# Ergosterol biosynthesis 28 homolog (ERG28), Gallus gallus

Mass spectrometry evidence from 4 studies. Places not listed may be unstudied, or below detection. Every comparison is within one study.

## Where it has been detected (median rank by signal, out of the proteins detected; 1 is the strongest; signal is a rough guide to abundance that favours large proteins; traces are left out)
embryonic fibroblasts; no. 1200 of 2300 (1 study)
liver; no. 2300 of 5300 (1 study)
brain; no. 2600 of 6300 (1 study)
DT40 cells; no. 2600 of 4100 (1 study)